# PC 32:0

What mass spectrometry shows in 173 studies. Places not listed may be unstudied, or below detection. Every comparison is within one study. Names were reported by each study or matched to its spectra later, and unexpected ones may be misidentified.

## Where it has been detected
blood plasma (Homo sapiens)	24 studies
liver (Mus musculus)	18 studies
blood serum (Homo sapiens)	10 studies
blood plasma (Mus musculus)	10 studies
blood serum (Mus musculus)	6 studies
blood plasma (Rattus norvegicus)	5 studies
feces (Homo sapiens)	4 studies
skeletal muscle (Mus musculus)	4 studies
cerebral cortex (Mus musculus)	4 studies
head (Drosophila melanogaster)	3 studies
brain (Mus musculus)	3 studies
kidney (Mus musculus)	3 studies
cecal contents (Mus musculus)	3 studies
retina (Mus musculus)	3 studies
sciatic nerve (Mus musculus)	3 studies
blood serum (Rattus norvegicus)	3 studies
liver (Rattus norvegicus)	3 studies
breast cancer cell lines (Homo sapiens)	2 studies
kidney cancer cell lines (Homo sapiens)	2 studies
liver cancer cell lines (Homo sapiens)	2 studies
prostate cancer cell lines (Homo sapiens)	2 studies
stomach cancer cell lines (Homo sapiens)	2 studies
thyroid cancer cells (Homo sapiens)	2 studies
urinary tract cancer cells (Homo sapiens)	2 studies
subcutaneous adipose tissue (Homo sapiens)	2 studies
urine (Homo sapiens)	2 studies
white adipose tissue (Homo sapiens)	2 studies
Huh-7 Lok cells (Homo sapiens)	2 studies
liver (Homo sapiens)	2 studies
peritoneal macrophages (Mus musculus)	2 studies
bone marrow-derived macrophages (Mus musculus)	2 studies
basal ganglia (Mus musculus)	2 studies
cerebellum (Mus musculus)	2 studies
hippocampus (Mus musculus)	2 studies
hypothalamus (Mus musculus)	2 studies
medulla (Mus musculus)	2 studies
midbrain (Mus musculus)	2 studies
olfactory bulb (Mus musculus)	2 studies
pons (Mus musculus)	2 studies
thalamus (Mus musculus)	2 studies
cultured cells (Trypanosoma brucei brucei)	2 studies
feces (microbial community with Homo sapiens)	2 studies
eggs (Aedes albopictus)	1 study
bulb (Allium sativum)	1 study
leaf (Arabidopsis thaliana)	1 study
root (Arabidopsis thaliana)	1 study
blood plasma (Bos taurus)	1 study
uterine flush (Bos taurus)	1 study
follicular fluid (Bos taurus)	1 study
blood serum (Bos taurus)	1 study
duodenum (Canis lupus familiaris)	1 study
ileum (Canis lupus familiaris)	1 study
colon (Canis lupus familiaris)	1 study
rectum (Canis lupus familiaris)	1 study
blood plasma (Canis lupus familiaris)	1 study
skeletal muscle (Danio rerio)	1 study
larva (Danio rerio)	1 study
fruit (Fragaria x ananassa)	1 study
autonomic ganglia cancer cell lines (Homo sapiens)	1 study
biliary tract cancer cell lines (Homo sapiens)	1 study
bone cancer cell lines (Homo sapiens)	1 study
central nervous system cancer cell lines (Homo sapiens)	1 study
endometrium cancer cell lines (Homo sapiens)	1 study
haematopoietic and lymphoid cancer cell lines (Homo sapiens)	1 study
large intestine cancer cell lines (Homo sapiens)	1 study
lung cancer cell lines (Homo sapiens)	1 study
esophagus cancer cell lines (Homo sapiens)	1 study
ovary cancer cell lines (Homo sapiens)	1 study
pancreas cancer cell lines (Homo sapiens)	1 study
pleura cancer cell lines (Homo sapiens)	1 study
salivary gland cancer cell lines (Homo sapiens)	1 study
skin cancer cell lines (Homo sapiens)	1 study
soft tissue cancer cell lines (Homo sapiens)	1 study
upper aerodigestive tract cancer cell lines (Homo sapiens)	1 study
HEK293 cells (Homo sapiens)	1 study
MDA-MB-468 cells (Homo sapiens)	1 study
visceral adipose tissue (Homo sapiens)	1 study
SKOV3IP1 cells (Homo sapiens)	1 study
kidney (Homo sapiens)	1 study
bronchoalveolar lavage fluid (Homo sapiens)	1 study
Huh7 cells (Homo sapiens)	1 study
vitreous humor (Homo sapiens)	1 study
GSC 8-11 cells (Homo sapiens)	1 study
pancreatic cyst fluid (Homo sapiens)	1 study
skeletal muscle (Homo sapiens)	1 study
muscle (Homo sapiens)	1 study
cerebrospinal fluid (Homo sapiens)	1 study
AML cell lines (Homo sapiens)	1 study
B-cell ALL cell lines (Homo sapiens)	1 study
B-cell lymphoma cell lines (Homo sapiens)	1 study
CML cell lines (Homo sapiens)	1 study
Ewing sarcoma cell lines (Homo sapiens)	1 study
T-cell ALL cell lines (Homo sapiens)	1 study
T-cell lymphoma cell lines (Homo sapiens)	1 study
bile duct cancer cell lines (Homo sapiens)	1 study
chondrosarcoma cell lines (Homo sapiens)	1 study
colorectal cancer cell lines (Homo sapiens)	1 study
endometrial cancer cell lines (Homo sapiens)	1 study
esophageal cancer cell lines (Homo sapiens)	1 study
giant cell tumor cells (Homo sapiens)	1 study
glioma cells (Homo sapiens)	1 study
other leukemia cell lines (Homo sapiens)	1 study
NSCLC cell lines (Homo sapiens)	1 study
small cell lung cancer cells (Homo sapiens)	1 study
Burkitt lymphoma cell lines (Homo sapiens)	1 study
diffuse large B-cell lymphoma cell lines (Homo sapiens)	1 study
Hodgkin lymphoma cell lines (Homo sapiens)	1 study
medulloblastoma cell lines (Homo sapiens)	1 study
melanoma cell lines (Homo sapiens)	1 study
mesothelioma cell lines (Homo sapiens)	1 study
multiple myeloma cells (Homo sapiens)	1 study
neuroblastoma cell lines (Homo sapiens)	1 study
osteosarcoma cell lines (Homo sapiens)	1 study
ovarian cancer cell lines (Homo sapiens)	1 study
pancreatic cancer cell lines (Homo sapiens)	1 study
soft tissue sarcoma cells (Homo sapiens)	1 study
upper aerodigestive cancer cells (Homo sapiens)	1 study
K562 cells (Homo sapiens)	1 study
iPSC-derived cardiomyocytes (Homo sapiens)	1 study
BT-549 cells (Homo sapiens)	1 study
jejunum lumen (Homo sapiens)	1 study
melanoma xenograft tumor (Homo sapiens with Mus musculus)	1 study
esophagus (Homo sapiens)	1 study
prostate (Homo sapiens)	1 study
22Rv1 cells (Homo sapiens)	1 study
BE(1)N cells (Homo sapiens)	1 study
BE(2) cells (Homo sapiens)	1 study
CHLA-122 cells (Homo sapiens)	1 study
CHLA-136 cells (Homo sapiens)	1 study
CHLA-15 cells (Homo sapiens)	1 study
CHLA-20 cells (Homo sapiens)	1 study
COG-N-144 cells (Homo sapiens)	1 study
COG-N-145 cells (Homo sapiens)	1 study
induced pluripotent stem cells (Homo sapiens)	1 study
pluripotent stem cells (Homo sapiens)	1 study
definitive endoderm (Homo sapiens)	1 study
anterior foregut endoderm (Homo sapiens)	1 study
lung progenitor cells (Homo sapiens)	1 study
hepatocytes (Homo sapiens)	1 study
HCT116 cells (Homo sapiens)	1 study
umbilical cord blood plasma (Homo sapiens)	1 study
cord blood plasma (Homo sapiens)	1 study
HOG cells (Homo sapiens)	1 study
brain organoids (Homo sapiens)	1 study
HepG2 cells (Homo sapiens)	1 study
prostate cell lines (Homo sapiens)	1 study
adipose stem cells (Homo sapiens)	1 study
HEK293T cells (Homo sapiens)	1 study
neutrophils (Homo sapiens)	1 study
thyroid (Homo sapiens)	1 study
hippocampus (Homo sapiens)	1 study
HCT116 spheroids (Homo sapiens)	1 study
HT-29 spheroids (Homo sapiens)	1 study
MIA PaCa-2 cells (Homo sapiens)	1 study
frontal cortex (Homo sapiens)	1 study
blood (Homo sapiens)	1 study
foreskin fibroblasts (Homo sapiens)	1 study
foreskin fibroblasts (Homo sapiens with Human betaherpesvirus 5)	1 study
umbilical vein endothelial cells (Homo sapiens)	1 study
ARPE-19 cells (Homo sapiens)	1 study
MRC-5 cells (Homo sapiens)	1 study
MRC-9 cells (Homo sapiens)	1 study
glioblastoma stem cells (Homo sapiens)	1 study
A549 cells (Homo sapiens)	1 study
foreskin fibroblasts (Human betaherpesvirus 5)	1 study
umbilical vein endothelial cells (Human betaherpesvirus 5)	1 study
ARPE-19 cells (Human betaherpesvirus 5)	1 study
MRC-5 cells (Human betaherpesvirus 5)	1 study
MRC-9 cells (Human betaherpesvirus 5)	1 study
leaf (Lactuca sativa)	1 study
fruit (Malus domestica)	1 study
brain (Mesocricetus auratus)	1 study
juvenile whole animal (Metacarcinus magister)	1 study
whole animal (Metacarcinus magister)	1 study
adrenal gland (Mus musculus)	1 study
brown adipose tissue (Mus musculus)	1 study
ear skin (Mus musculus)	1 study
eye (Mus musculus)	1 study
small intestine (Mus musculus)	1 study
testis (Mus musculus)	1 study
white adipose tissue (Mus musculus)	1 study
embryonic fibroblasts (Mus musculus)	1 study
embryonic stem cells (Mus musculus)	1 study
induced pluripotent stem cells (Mus musculus)	1 study
intestine (Mus musculus)	1 study
proximal small intestine (Mus musculus)	1 study
distal small intestine (Mus musculus)	1 study
gastric antrum (Mus musculus)	1 study
gastric corpus (Mus musculus)	1 study
dorsal root ganglion (Mus musculus)	1 study
macrophages (Mus musculus)	1 study
epididymal adipose tissue (Mus musculus)	1 study
cecum (Mus musculus)	1 study
cecum (Mus musculus with Bacteroides thetaiotaomicron)	1 study
RAW264.7 cells (Mus musculus)	1 study
entorhinal cortex (Mus musculus)	1 study
primary visual cortex (Mus musculus)	1 study
cortical neurons (Mus musculus)	1 study
lung airways (Mus musculus)	1 study
activated B cells (Mus musculus)	1 study
CH12 cells (Mus musculus)	1 study
C2C12 cells (Mus musculus)	1 study
blood serum (Mus musculus with Toxoplasma gondii)	1 study
heart (Mus musculus)	1 study
spinal cord (Mus musculus)	1 study
lung (Mus musculus)	1 study
mPDAC1 cells (Mus musculus)	1 study
pancreatic cancer cells (Mus musculus)	1 study
embryonic cerebral cortex (Mus musculus)	1 study
feces (Mus musculus)	1 study
CD4+ T cells (Mus musculus)	1 study
portal vein plasma (Mus musculus)	1 study
leaf (Ocimum basilicum)	1 study
blood serum (Oncorhynchus mykiss)	1 study
supraspinatus muscle (Rattus norvegicus)	1 study
distal colon (Rattus norvegicus)	1 study
colon (Rattus norvegicus)	1 study
intestinal neoplasm (Rattus norvegicus)	1 study
hippocampus (Rattus norvegicus)	1 study
gastrocnemius muscle (Rattus norvegicus)	1 study
heart (Rattus norvegicus)	1 study
kidney (Rattus norvegicus)	1 study
lung (Rattus norvegicus)	1 study
brown adipose tissue (Rattus norvegicus)	1 study
white adipose tissue (Rattus norvegicus)	1 study
adult female worms (Schistosoma mansoni)	1 study
fruit (Solanum lycopersicum)	1 study

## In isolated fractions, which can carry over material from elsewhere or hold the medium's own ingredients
corpus luteum, lipid droplets (Bos taurus)	1 study
culture medium (Cricetulus griseus)	1 study
endometrial mesenchymal stem cells, culture medium (Homo sapiens)	1 study
blood plasma, HDL (Homo sapiens)	1 study
frontal cortex, extracellular vesicles (Homo sapiens)	1 study
gastric antrum, isolated glands (Mus musculus)	1 study
gastric corpus, isolated glands (Mus musculus)	1 study
RAW264.7 cells, dense microsomes (Mus musculus)	1 study
RAW264.7 cells, mitochondria (Mus musculus)	1 study
RAW264.7 cells, nucleus (Mus musculus)	1 study
RAW264.7 cells, plasma membrane (Mus musculus)	1 study
skeletal muscle, mitochondria (Mus musculus)	1 study
gastrocnemius muscle, mitochondria (Rattus norvegicus)	1 study

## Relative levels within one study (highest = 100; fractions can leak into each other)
Mus musculus: olfactory bulb 100, hippocampus 85, cerebral cortex 77, basal ganglia 69, down to medulla 32

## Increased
cirrhosis vs normal liver histology — blood plasma from adult patients undergoing surgery — 1.7× (n=20)
high-fat diet (placebo water) vs chow diet — cecal contents of C57BL/6J mice — 2.5× (n=3)
MMV689028 (0.5 µM, 5 h) vs DMSO — cultured bloodstream-form Trypanosoma brucei brucei strain 427 cells — 2× (n=4)
MMV689029 (0.5 µM, 5 h) vs DMSO — cultured bloodstream-form Trypanosoma brucei brucei strain 427 cells — 1.7× (n=4)
exclusive enteral nutrition diet vs omnivore diet — stool of healthy adult volunteers — 2.3× (n=10)
lipid-depleted vs lipid-replete serum, in RPMI — KrasG12D; Trp53-null mouse pancreatic ductal adenocarcinoma cells (mPDAC1) cultured in RPMI-1640 — 1.7× (n=3)
arginine supplementation (1.149 mM) vs none, in TIFM with lipid-replete serum — KrasG12D; Trp53-null mouse pancreatic ductal adenocarcinoma cells (mPDAC1) cultured in TIFM supplemented with 1.149 mM arginine vs KrasG12D; Trp53-null mouse pancreatic ductal adenocarcinoma cells (mPDAC1) cultured in TIFM — 1.7× (n=3)
8 weeks of endurance training vs sedentary control — white adipose tissue of adult male F344 rats — 2.3× (n=5)

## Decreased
diabetic (type 1 diabetes) vs non-diabetic — plasma of 36-week-old non-obese diabetic (NOD) mice — 1.6× (n=30)
eleostearic acid (25 µM, 8 h) vs vehicle, both with non-targeting siRNA — human BT-549 breast cancer cells — 1.6× (n=3)
MIPS15 (1 µM, 5 h) vs DMSO — cultured bloodstream-form Trypanosoma brucei brucei strain 427 cells — 1.5× (n=4)
vegan diet vs omnivore diet — stool of healthy adult volunteers — 1.8× (n=8)
age 2 months vs birth — feces of infants and young children — 7.3× (n=40)
age 6 months vs birth — feces of infants and young children — 6× (n=40)
age 24 months vs birth — feces of infants and young children — 12× (n=40)
specific-pathogen-free microbiota vs germ-free — feces of adult C57BL/6 mice — 1.9× (n=6)
cerulenin (IC50, 48 h) vs control — human HCT 116 colorectal cancer spheroids — 1.6× (n=5)
1000 nM methotrexate (24 h) vs vehicle — human K562 cells — 2.6× (n=10)
high-fat diet vs control diet after lactation, control diet from mother and during lactation — liver of adult male C57BL/6JRcc mice — 1.9× (n=3)
Gclc knockout vs wild type, both treated with tamoxifen — liver of adult mice with floxed Gclc treated with tamoxifen — 1.5× (n=4)
370 µM homocysteine for 48 h vs 100 µM methionine at 0 h — human MDA-MB-468 breast cancer cells — 1.6× (n=4)

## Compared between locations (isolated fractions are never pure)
cerebellum vs cerebral cortex — brain regions of 92-week-old wild-type C57BL/6N mice — 1.6× lower (n=16)
colon vs ileum — Canis lupus familiaris — 3.5× lower (n=6)